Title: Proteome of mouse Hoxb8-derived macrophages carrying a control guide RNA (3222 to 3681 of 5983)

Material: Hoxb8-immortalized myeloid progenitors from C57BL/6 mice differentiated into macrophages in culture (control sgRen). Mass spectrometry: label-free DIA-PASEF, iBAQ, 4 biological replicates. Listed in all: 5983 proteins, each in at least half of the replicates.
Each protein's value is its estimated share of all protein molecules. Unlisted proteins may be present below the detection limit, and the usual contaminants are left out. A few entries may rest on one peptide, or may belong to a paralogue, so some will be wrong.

• Gbp3	20 ppm
• Ahcyl1	20 ppm
• Cnp	20 ppm
• Paxbp1	20 ppm
• Nup153	20 ppm
• Tmed8	20 ppm
• Mfsd12	20 ppm
• Bckdhb	20 ppm
• Lrrc41	20 ppm
• Q9DAY5 – UPF0669 protein C6orf120 homolog	20 ppm
• Wdr43	20 ppm
• Ntmt1	20 ppm
• Glipr1	20 ppm
• Coq5	20 ppm
• Nanp	20 ppm
• Sort1	20 ppm
• Arhgap22	20 ppm
• Hsdl2	20 ppm
• Tbc1d1	20 ppm
• Nckipsd	20 ppm
• Xpot	20 ppm
• Cfdp1	20 ppm
• Ergic2	20 ppm
• Rabep1	20 ppm
• Rnf31	20 ppm
• Mapk7	20 ppm
• Sidt2	20 ppm
• Aagab	20 ppm
• Ppil4	20 ppm
• Plcb3	20 ppm
• Cdc73	20 ppm
• Ube3c	20 ppm
• Hspa2	20 ppm
• Urm1	20 ppm
• Utp3	20 ppm
• Snap47	20 ppm
• Slc38a2	20 ppm
• Ascc1	20 ppm
• Ramac	20 ppm
• Mrpl57	20 ppm
• Pet117	20 ppm
• Strn4	20 ppm
• Wdr48	20 ppm
• Git1	20 ppm
• Jagn1	20 ppm
• Trip13	20 ppm
• Sike1	20 ppm
• Mtif2	20 ppm
• Gm55359	20 ppm
• Specc1	20 ppm
• Atpaf2	20 ppm
• Iqsec1	20 ppm
• Elp2	20 ppm
• Scaf8	20 ppm
• Pank4	19 ppm
• Hemk2	19 ppm
• Mak16	19 ppm
• Las1l	19 ppm
• Armc6	19 ppm
• Smg9	19 ppm
• Hps6	19 ppm
• Hfe	19 ppm
• C9orf72	19 ppm
• Dcun1d5	19 ppm
• Mrpl55	19 ppm
• Dip2b	19 ppm
• Rnf181	19 ppm
• Ncaph	19 ppm
• Eif1ad	19 ppm
• Stn1	19 ppm
• Ebna1bp2	19 ppm
• Txnl4a	19 ppm
• Tada1	19 ppm
• Heatr5b	19 ppm
• Gramd1b	19 ppm
• Nop16	19 ppm
• Pak1ip1	19 ppm
• Rgs18	19 ppm
• Dctpp1	19 ppm
• Dusp22	19 ppm
• Add3	19 ppm
• Uvrag	19 ppm
• Rnasel	19 ppm
• Chmp7	19 ppm
• Kcmf1	19 ppm
• Dhx36	19 ppm
• Abhd17b	19 ppm
• Ms4a4a	19 ppm
• Ube4a	19 ppm
• Plscr1	19 ppm
• Rabl6	19 ppm
• Mrps12	19 ppm
• Afg3l1	19 ppm
• Dis3	19 ppm
• Znf622	19 ppm
• Pgm2l1	19 ppm
• Pdcl	19 ppm
• Sbf1	19 ppm
• Chst12	19 ppm
• B3gat3	19 ppm
• Ctcf	19 ppm
• Abhd10	19 ppm
• Tbce	19 ppm
• Hint3	19 ppm
• Ppif	19 ppm
• Pop4	19 ppm
• Xylt2	19 ppm
• Nhp2	19 ppm
• Tmem97	19 ppm
• P10404 – MLV-related proviral Env polyprotein	19 ppm
• Pus10	19 ppm
• Exoc6b	19 ppm
• Antkmt	19 ppm
• Sfr1	19 ppm
• Exosc10	19 ppm
• Cnot2	19 ppm
• Usp18	19 ppm
• Mob3a	19 ppm
• Snx15	19 ppm
• Pih1d1	19 ppm
• Hectd1	19 ppm
• Fbxl8	19 ppm
• Nosip	18 ppm
• Cyp51a1	18 ppm
• Zdhhc20	18 ppm
• Helb	18 ppm
• Ankrd49	18 ppm
• Cyb5r4	18 ppm
• Ecsit	18 ppm
• Hdhd3	18 ppm
• Dock5	18 ppm
• Trim30d	18 ppm
• Vps37b	18 ppm
• Pram1	18 ppm
• Pacc1	18 ppm
• Slc25a51	18 ppm
• Dnajc6	18 ppm
• Pdpr	18 ppm
• Itpr3	18 ppm
• Anapc2	18 ppm
• Rbm15	18 ppm
• Sirt7	18 ppm
• Clec4a2	18 ppm
• Svip	18 ppm
• Usp16	18 ppm
• Llph	18 ppm
• Tbc1d2b	18 ppm
• Smim20	18 ppm
• Dipk1a	18 ppm
• Ipo13	18 ppm
• Rin3	18 ppm
• Mlst8	18 ppm
• Ormdl3	18 ppm
• Atp6v0a2	18 ppm
• Nab2	18 ppm
• Mtor	18 ppm
• Atp8a1	18 ppm
• Fbxo3	18 ppm
• Zc3h14	18 ppm
• Eloa	18 ppm
• Thtpa	18 ppm
• Slc12a9	18 ppm
• Rrp9	18 ppm
• Pwp1	18 ppm
• Gtpbp8	18 ppm
• Scrn3	18 ppm
• Aurkb	18 ppm
• Calcrl	18 ppm
• Lars2	18 ppm
• Sltm	18 ppm
• Tnpo2	18 ppm
• Golt1b	18 ppm
• Rnf2	18 ppm
• Raph1	18 ppm
• Pnpla2	18 ppm
• Serinc3	18 ppm
• Slfn2	18 ppm
• Tsr1	18 ppm
• Surf6	18 ppm
• Map3k3	17 ppm
• Tnfrsf1b	17 ppm
• Stag2	17 ppm
• Ddx41	17 ppm
• Ilkap	17 ppm
• Mcat	17 ppm
• Synrg	17 ppm
• Gcc1	17 ppm
• Ubap1	17 ppm
• Qrich1	17 ppm
• Supv3l1	17 ppm
• Phaf1	17 ppm
• Tango2	17 ppm
• Brd2	17 ppm
• Kif3b	17 ppm
• Pts	17 ppm
• Actn3	17 ppm
• Dnajb12	17 ppm
• Jmjd6	17 ppm
• Rnf20	17 ppm
• Nudt19	17 ppm
• Dmac1	17 ppm
• Fbxo22	17 ppm
• Ppwd1	17 ppm
• Kifbp	17 ppm
• Fdx1	17 ppm
• Nab1	17 ppm
• Eogt	17 ppm
• Cgas	17 ppm
• Fto	17 ppm
• Scrib	17 ppm
• Polr2m	17 ppm
• Anapc11	17 ppm
• Ap5s1	17 ppm
• Med4	17 ppm
• Hells	17 ppm
• Znf330	17 ppm
• Exosc9	17 ppm
• Pelo	17 ppm
• Pdcd11	17 ppm
• Phkb	17 ppm
• Cdk17	17 ppm
• Gtf3c5	17 ppm
• Lyar	17 ppm
• Tmem230	17 ppm
• Heatr3	17 ppm
• Ccdc134	17 ppm
• Pold2	17 ppm
• Exosc2	17 ppm
• Ubqln4	17 ppm
• Nme4	17 ppm
• Rab33b	17 ppm
• Max	17 ppm
• Nrp1	17 ppm
• Traf3ip3	17 ppm
• Ppcdc	17 ppm
• Eif2s3y	17 ppm
• mt-Co3	17 ppm
• Ccl9	17 ppm
• Strada	17 ppm
• Adam15	17 ppm
• Pithd1	17 ppm
• Ivl	17 ppm
• Cwc27	17 ppm
• Ublcp1	17 ppm
• Sharpin	17 ppm
• Fam76a	17 ppm
• Cwc25	17 ppm
• Ltn1	17 ppm
• Srpk2	17 ppm
• Nxt2	16 ppm
• Glmn	16 ppm
• Ptpn2	16 ppm
• Ncbp2	16 ppm
• Prp4k	16 ppm
• Rab19	16 ppm
• Prkch	16 ppm
• Brix1	16 ppm
• Ostm1	16 ppm
• Lsg1	16 ppm
• Ube2g1	16 ppm
• Mlycd	16 ppm
• Ahnak2	16 ppm
• Chst14	16 ppm
• Maip1	16 ppm
• Polr1d	16 ppm
• Ggcx	16 ppm
• F8a1	16 ppm
• Armh3	16 ppm
• Poglut2	16 ppm
• Acad12	16 ppm
• Foxk1	16 ppm
• Wdr3	16 ppm
• Ftsj3	16 ppm
• Dennd1b	16 ppm
• Pold4	16 ppm
• Sumf1	16 ppm
• Rusf1	16 ppm
• Sco2	16 ppm
• Tle5	16 ppm
• Pira12	16 ppm
• Kdm5a	16 ppm
• Rbm5	16 ppm
• Ada	16 ppm
• Minpp1	16 ppm
• Glul	16 ppm
• Ppip5k2	16 ppm
• Ubac2	16 ppm
• Dhcr24	16 ppm
• Rars2	16 ppm
• Stx17	16 ppm
• Grap	16 ppm
• Svil	16 ppm
• Trappc10	16 ppm
• Rex1bd	16 ppm
• Palm	16 ppm
• Hycc1	16 ppm
• Prmt3	16 ppm
• Nrp2	16 ppm
• Cdkn2aip	16 ppm
• Cars2	16 ppm
• Tusc3	16 ppm
• Rab23	16 ppm
• Ano10	16 ppm
• Tmem192	16 ppm
• Fam20b	16 ppm
• Wtap	16 ppm
• Rrp15	16 ppm
• Clp1	16 ppm
• Rrp12	16 ppm
• Nudt4	16 ppm
• Bmp2k	16 ppm
• Flad1	16 ppm
• Dbr1	16 ppm
• Madd	15 ppm
• Toe1	15 ppm
• Mindy3	15 ppm
• Gpr107	15 ppm
• Rdh14	15 ppm
• Cpsf7	15 ppm
• Dmac2l	15 ppm
• Xpnpep3	15 ppm
• Mettl1	15 ppm
• Ptpn23	15 ppm
• Selenok	15 ppm
• Dnph1	15 ppm
• S100a8	15 ppm
• Cux1	15 ppm
• Syf2	15 ppm
• Fryl	15 ppm
• Wdfy1	15 ppm
• Nfatc2ip	15 ppm
• Ap5z1	15 ppm
• Trappc9	15 ppm
• Klhl9	15 ppm
• Asf1a	15 ppm
• Acp6	15 ppm
• Ttc4	15 ppm
• Ifitm1	15 ppm
• Nol6	15 ppm
• Gnl3	15 ppm
• Pus7	15 ppm
• Dcp1a	15 ppm
• Arl6	15 ppm
• Yy1	15 ppm
• Tomm6	15 ppm
• Fer	15 ppm
• Zdhhc21	15 ppm
• Nifk	15 ppm
• Irgq	15 ppm
• Glrx2	15 ppm
• Naa38	15 ppm
• Cd82	15 ppm
• Fkbp1b	15 ppm
• Cgnl1	15 ppm
• Uxs1	15 ppm
• Selenom	15 ppm
• Gins3	15 ppm
• Trmt61a	15 ppm
• Pyurf	15 ppm
• Tmem68	15 ppm
• Wdr70	15 ppm
• Ubr3	15 ppm
• Srpk1	15 ppm
• Itprip	15 ppm
• Dimt1	15 ppm
• Sec14l1	15 ppm
• Phkg2	15 ppm
• Cd33	15 ppm
• Aldh7a1	15 ppm
• Gdap2	15 ppm
• Cdc42ep4	15 ppm
• Malt1	15 ppm
• Cnot7	15 ppm
• Med20	15 ppm
• Ctdsp1	15 ppm
• Rbks	15 ppm
• Mrpl35	15 ppm
• Nfkbia	15 ppm
• Nrbf2	15 ppm
• Ints4	15 ppm
• Hmgn5	15 ppm
• Naa35	15 ppm
• Inip	15 ppm
• Gcsh	15 ppm
• Flvcr1	15 ppm
• Eml3	15 ppm
• Tmem222	15 ppm
• Nt5dc3	15 ppm
• Ppat	15 ppm
• Arf2	15 ppm
• Pikfyve	15 ppm
• Usp48	15 ppm
• Mid1ip1	15 ppm
• Slc11a1	15 ppm
• Slc17a5	15 ppm
• Bltp3b	15 ppm
• Homer1	15 ppm
• Tgfb1	15 ppm
• Oard1	15 ppm
• Tbc1d24	15 ppm
• Ttc27	15 ppm
• Nxt1	15 ppm
• Traf6	15 ppm
• Dgke	15 ppm
• Sash1	14 ppm
• Ppil2	14 ppm
• Tex10	14 ppm
• Bzw2	14 ppm
• Ylpm1	14 ppm
• Nbas	14 ppm
• Mecp2	14 ppm
• Spart	14 ppm
• Atxn2	14 ppm
• Adck1	14 ppm
• Uevld	14 ppm
• Tmem115	14 ppm
• Kifap3	14 ppm
• Glt8d1	14 ppm
• Slc4a7	14 ppm
• Sestd1	14 ppm
• Stx11	14 ppm
• Chchd1	14 ppm
• Ubp1	14 ppm
• Fam151b	14 ppm
• Fndc3b	14 ppm
• Lias	14 ppm
• Sdhd	14 ppm
• Atg16l1	14 ppm
• Itsn1	14 ppm
• Abcd2	14 ppm
• Slc9a6	14 ppm
• Nacc1	14 ppm
• Opa3	14 ppm
• Alg1	14 ppm
• Tlr2	14 ppm
• Ppp2r2d	14 ppm
• Nup188	14 ppm
• Itm2c	14 ppm
• Notch2	14 ppm
• Ncdn	14 ppm
• Acp3	14 ppm
• Gtf2e1	14 ppm
• Mrpl32	14 ppm
• Macrod1	14 ppm
• Tox4	14 ppm
• Yrdc	14 ppm
• Atp6v1e2	14 ppm
• Nemf	14 ppm
• Trmt6	14 ppm
• Dhrsx	14 ppm
• Tbc1d2	14 ppm
• Wac	14 ppm
• Adnp	14 ppm
• Pisd	14 ppm
• Itch	14 ppm
• Riox2	14 ppm
• Timm17a	14 ppm
• Strip1	14 ppm
• Anapc1	14 ppm
• Reps1	14 ppm